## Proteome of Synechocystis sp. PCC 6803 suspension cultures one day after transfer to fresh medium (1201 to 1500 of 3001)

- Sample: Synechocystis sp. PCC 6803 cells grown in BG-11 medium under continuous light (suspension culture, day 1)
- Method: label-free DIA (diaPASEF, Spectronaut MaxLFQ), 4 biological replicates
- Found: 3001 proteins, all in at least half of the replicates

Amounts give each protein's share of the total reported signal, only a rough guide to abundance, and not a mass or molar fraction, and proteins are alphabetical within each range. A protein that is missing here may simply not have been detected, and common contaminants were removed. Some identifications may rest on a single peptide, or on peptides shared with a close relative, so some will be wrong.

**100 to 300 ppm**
- adhA (Aldehyde reductase AdhA)
- bioB (Biotin synthase)
- cpcE (Phycocyanobilin lyase subunit alpha)
- dfrA (Putative dihydroflavonol 4-reductase)
- fur (Ferric uptake regulation protein)
- glk (Glucokinase)
- gtr (Glucose transport protein)
- hisH (Imidazole glycerol phosphate synthase subunit HisH)
- hisI (Histidine biosynthesis bifunctional protein HisIE)
- hliC (High light-inducible protein HliC)
- ispE (4-diphosphocytidyl-2-C-methyl-D-erythritol kinase)
- manA (Mannose-6-phosphate isomerase)
- minE (Putative cell division topological specificity factor)
- mltA (peptidoglycan lytic exotransglycosylase)
- moeA (Molybdopterin molybdenumtransferase)
- nadA (Quinolinate synthase)
- nadE (Glutamine-dependent NAD(+) synthetase)
- nadK1 (NAD kinase 1)
- natA (Conserved component of ABC transporter for natural amino acids)
- ndhE (NAD(P)H-quinone oxidoreductase subunit 4L)
- nifS (cysteine desulfurase)
- nnr (Bifunctional NAD(P)H-hydrate repair enzyme Nnr)
- nrdA (Ribonucleoside-diphosphate reductase subunit alpha)
- petF (Ferredoxin)
- psaK2 (Photosystem I reaction center subunit PsaK 2)
- pyrB (Aspartate carbamoyltransferase catalytic subunit)
- pyrR (Bifunctional protein PyrR)
- ski2 (Antiviral protein)
- sll0068 (Sll0068 protein)
- sll0096 (Sll0096 protein)
- sll0108 (Putative ammonium transporter sll0108)
- sll0236 (Sll0236 protein)
- sll0477 (Putative biopolymer transport protein ExbB-like 1)
- sll0563 (Sll0563 protein)
- sll0606 (Sll0606 protein)
- sll0625 (Sll0625 protein)
- sll0649 (OmpR subfamily)
- sll1062 (Sll1062 protein)
- sll1118 (UPF0145 protein sll118)
- sll1142 (Sll1142 protein)
- sll1174 (Sll1174 protein)
- sll1252 (Sll1252 protein)
- sll1481 (Sll1481 protein)
- sll1496 (Mannose-1-phosphate guanyltransferase)
- sll1640 (Sll1640 protein)
- sll1672 (Circadian input-output histidine kinase CikA)
- sll1699 (Extracellular solute-binding protein)
- sll1770 (Uncharacterized protein sll1770)
- sll1950 (Sll1950 protein)
- sll2009 (Processing protease)
- sll7069 (Sll7069 protein)
- slr0007 (Slr0007 protein)
- slr0110 (Slr0110 protein)
- slr0209 (Slr0209 protein)
- slr0226 (Slr0226 protein)
- slr0315 (Slr0315 protein)
- slr0345 (Slr0345 protein)
- slr0359 (Slr0359 protein)
- slr0384 (Slr0384 protein)
- slr0416 (Slr0416 protein)
- slr0439 (Slr0439 protein)
- slr0440 (Slr0440 protein)
- slr0468 (Slr0468 protein)
- slr0580 (Slr0580 protein)
- slr0617 (Slr0617 protein)
- slr0686 (Slr0686 protein)
- slr0698 (Slr0698 protein)
- slr0864 (ABC transporter)
- slr0948 (Slr0948 protein)
- slr1065 (Slr1065 protein)
- slr1077 (Slr1077 protein)
- slr1116 (Slr1116 protein)
- slr1411 (Putative nickel insertion protein)
- slr1461 (Slr1461 protein)
- slr1472 (Slr1472 protein)
- slr1686 (Slr1686 protein)
- slr1721 (Slr1721 protein)
- slr1875 (Uncharacterized protein slr1875)
- slr1880 (Slr1880 protein)
- slr1983 (histidine kinase)
- slr2124 (Short-chain alcohol dehydrogenase family)
- slr2125 (Slr2125 protein)
- slr5127 (Uncharacterized protein)
- slr6049 (Slr6049 protein)
- slr6050 (site-specific DNA-methyltransferase (adenine-specific))
- slr6096 (Slr6096 protein)
- slr6097 (Type I site-specific deoxyribonuclease)
- spkC (Serine/threonine-protein kinase C)
- ssl0832 (Ssl0832 protein)
- ssr1114 (Ssr1114 protein)
- ssr3304 (Ssr3304 protein)
- ssr6048 (Ssr6048 protein)
- sucC (Succinate--CoA ligase)
- surE (5'-nucleotidase SurE)
- trmFO (Methylenetetrahydrofolate--tRNA-(uracil-5-)-methyltransferase TrmFO)
- trpD (Anthranilate phosphoribosyltransferase)
- ureG (Urease accessory protein UreG)
- ycf38 (Transport permease protein)
- ycf40 (Ycf40 protein)
- ycf45 (Ycf45 protein)

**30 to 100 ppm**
- ams1 (Alpha-mannosidase)
- arsC (Glutaredoxin arsenate reductase)
- cbiH (Precorrin methylase)
- cbiT (Precorrin decarbocylase)
- ccmN (Carboxysome assembly protein CcmN)
- ccmP (Carboxysome shell protein CcmP)
- ccsA (Cytochrome c biogenesis protein CcsA)
- chlB (Light-independent protochlorophyllide reductase subunit B)
- chlD (Magnesium-chelatase subunit ChlD)
- cmpA (Bicarbonate-binding protein CmpA)
- cmpB (Bicarbonate transport system permease protein CmpB)
- cmpC (Bicarbonate transport ATP-binding protein CmpC)
- cobA (Cob(I)alamin adenosyltransferase)
- cph2 (Phytochrome-like protein cph2)
- csd (Probable cysteine desulfurase)
- cyaA (Adenylate cyclase)
- cysE (Serine acetyltransferase)
- def (Peptide deformylase)
- dnaE-N (DNA polymerase III subunit alpha)
- dspA (Drug sensory protein A)
- fabD (Malonyl CoA-acyl carrier protein transacylase)
- folC (tetrahydrofolate synthase)
- ggtA (Osmoprotective compounds uptake ATP-binding protein GgtA)
- glcD (Glycolate oxidase subunit GlcD)
- gloA (Probable lactoylglutathione lyase)
- glsA (Glutaminase)
- hemD (uroporphyrinogen-III C-methyltransferase)
- hemJ (Protoporphyrinogen IX oxidase)
- hglK (HglK)
- hlyD (HlyD family of secretion proteins)
- hoxU (Hydrogenase subunit)
- icfG (Protein IcfG)
- kaiB2 (Circadian clock protein KaiB2)
- kaiB3 (Circadian clock protein KaiB3)
- kaiC2 (Circadian clock protein KaiC2)
- kdpB (Potassium-transporting ATPase ATP-binding subunit)
- leuD (3-isopropylmalate dehydratase small subunit)
- lim17 (beta-fructofuranosidase)
- livH (High-affinity branched-chain amino acid transport protein)
- lmbP (LmbP protein)
- lytR (Membrane bound protein LytR)
- mrcA (Penicillin-binding protein 1B)
- msrA2 (Peptide methionine sulfoxide reductase MsrA 2)
- murG (UDP-N-acetylglucosamine--N-acetylmuramyl-(pentapeptide) pyrophosphoryl-undecaprenol N-acetylglucosamine transferase)
- mutS2 (Endonuclease MutS2)
- nadB (L-aspartate oxidase)
- nrdR (Transcriptional repressor NrdR)
- pacS (Probable copper-transporting ATPase PacS)
- panB (3-methyl-2-oxobutanoate hydroxymethyltransferase)
- pdxJ (Pyridoxine 5'-phosphate synthase)
- phrA (Deoxyribodipyrimidine photo-lyase)
- prfB (Peptide chain release factor 2)
- pth (Peptidyl-tRNA hydrolase)
- purE (N5-carboxyaminoimidazole ribonucleotide mutase)
- purU (Formyltetrahydrofolate deformylase)
- rffM (UDP-N-acetyl-D-mannosaminuronic acid transferase)
- rimM (Ribosome maturation factor RimM)
- rnhA (Ribonuclease HI)
- rsmA (Ribosomal RNA small subunit methyltransferase A)
- rsmG (Ribosomal RNA small subunit methyltransferase G)
- secF (Protein translocase subunit SecF)
- sll0005 (Uncharacterized protein sll0005)
- sll0040 (Sll0040 protein)
- sll0085 (Sll0085 protein)
- sll0157 (Sll0157 protein)
- sll0162 (Sll0162 protein)
- sll0182 (Uncharacterized ABC transporter ATP-binding protein sll0182)
- sll0260 (UPF0053 protein sll0260)
- sll0286 (Uncharacterized N-acetyltransferase ycf52-like)
- sll0441 (Sll0441 protein)
- sll0444 (Sll0444 protein)
- sll0447 (Sll0447 protein)
- sll0501 (Uncharacterized glycosyltransferase sll0501)
- sll0572 (Sll0572 protein)
- sll0638 (Sll0638 protein)
- sll0647 (Anti-Pycsar protein Apyc1)
- sll0676 (Sll0676 protein)
- sll0737 (Sll0737 protein)
- sll0827 (Sll0827 protein)
- sll0860 (Sll0860 protein)
- sll0862 (Sll0862 protein)
- sll0912 (ABC transporter)
- sll0995 (Sll0995 protein)
- sll1036 (Sll1036 protein)
- sll1135 (Sll1135 protein)
- sll1147 (Uncharacterized protein sll1147)
- sll1151 (Sll1151 protein)
- sll1173 (Sll1173 protein)
- sll1217 (Sll1217 protein)
- sll1233 (Sll1233 protein)
- sll1242 (Uncharacterized methyltransferase sll1242)
- sll1276 (ABC transporter)
- sll1334 (histidine kinase)
- sll1366 (Helicase of the snf2/rad54 family)
- sll1381 (Sll1381 protein)
- sll1446 (Sll1446 protein)
- sll1455 (Sll1455 protein)
- sll1459 (Putative 5'-nucleotidase alr3139)
- sll1486 (Sll1486 protein)
- sll1527 (Sll1527 protein)
- sll1534 (Sll1534 protein)
- sll1550 (Sll1550 protein)
- sll1563 (Sll1563 protein)
- sll1664 (Sll1664 protein)
- sll1696 (Sll1696 protein)
- sll1739 (Sll1739 protein)
- sll1871 (Circadian input-output histidine kinase CikA)
- sll1884 (Sll1884 protein)
- sll1913 (Sll1913 protein)
- sll5042 (Sll5042 protein)
- sll5066 (Sll5066 protein)
- sll5079 (Sll5079 protein)
- sll5128 (Uncharacterized protein)
- sll6036 (ParA family chromosome partitioning protein)
- sll7034 (Sll7034 protein)
- sll8049 (type I site-specific deoxyribonuclease)
- slr0031 (Slr0031 protein)
- slr0086 (Slr0086 protein)
- slr0233 (Thioredoxin-like protein slr0233)
- slr0291 (Slr0291 protein)
- slr0386 (Slr0386 protein)
- slr0402 (dITP/XTP pyrophosphatase)
- slr0541 (Slr0541 protein)
- slr0589 (Slr0589 protein)
- slr0592 (Slr0592 protein)
- slr0607 (Slr0607 protein)
- slr0666 (Slr0666 protein)
- slr0730 (Slr0730 protein)
- slr0882 (Slr0882 protein)
- slr0904 (Slr0904 protein)
- slr0914 (Slr0914 protein)
- slr0918 (Methionine aminopeptidase A)
- slr0919 (Slr0919 protein)
- slr0921 (Slr0921 protein)
- slr0935 (Slr0935 protein)
- slr0950 (Slr0950 protein)
- slr0959 (Slr0959 protein)
- slr0977 (Transport permease protein)
- slr1039 (Slr1039 protein)
- slr1041 (PatA subfamily)
- slr1070 (Slr1070 protein)
- slr1085 (Slr1085 protein)
- slr1087 (Slr1087 protein)
- slr1166 (Slr1166 protein)
- slr1243 (Slr1243 protein)
- slr1258 (Slr1258 protein)
- slr1270 (Slr1270 protein)
- slr1336 (Ca(2+)/H(+) antiporter)
- slr1391 (Slr1391 protein)
- slr1393 (histidine kinase)
- slr1395 (Slr1395 protein)
- slr1414 (histidine kinase)
- slr1508 (Slr1508 protein)
- slr1570 (Slr1570 protein)
- slr1572 (Slr1572 protein)
- slr1576 (Slr1576 protein)
- slr1597 (Slr1597 protein)
- slr1628 (Slr1628 protein)
- slr1659 (Slr1659 protein)
- slr1670 (Slr1670 protein)
- slr1677 (Slr1677 protein)
- slr1681 (Slr1681 protein)
- slr1814 (Slr1814 protein)
- slr1818 (Slr1818 protein)
- slr1819 (Uncharacterized protein slr1819)
- slr1837 (OmpR subfamily)
- slr1919 (Uncharacterized protein slr1919)
- slr1924 (D-alanyl-D-alanine carboxypeptidase)
- slr1927 (Slr1927 protein)
- slr1932 (Slr1932 protein)
- slr1939 (Slr1939 protein)
- slr1951 (Slr1951 protein)
- slr1972 (Uncharacterized PIN and TRAM-domain containing protein slr1972)
- slr2016 (Slr2016 protein)
- slr2071 (Slr2071 protein)
- slr2100 (Regulatory components of sensory transduction system)
- slr5005 (Slr5005 protein)
- slr5126 (Uncharacterized protein)
- slr6013 (Slr6013 protein)
- slr6015 (Slr6015 protein)
- slr6044 (Slr6044 protein)
- slr6056 (Slr6056 protein)
- slr6100 (Slr6100 protein)
- slr6102 (Type I restriction enzyme endonuclease subunit)
- slr7011 (CRISPR-associated protein Csc3)
- slr7061 (CRISPR-associated protein TM1812)
- slr8030 (Slr8030 protein)
- spkF (Serine/threonine-protein kinase F)
- ssl2148 (Ssl2148 protein)
- ssl2245 (Ssl2245 protein)
- ssl3829 (Ssl3829 protein)
- ssr1698 (Ssr1698 protein)
- ssr2406 (Ssr2406 protein)
- ssr3189 (Ssr3189 protein)
- tmk (Thymidylate kinase)
- trpE2 (Anthranilate synthase component I-like protein)
- ureB (Urease subunit beta)
- ureE (Urease accessory protein UreE)
- uvrA (UvrABC system protein A)
- ycf22 (Ycf22 protein)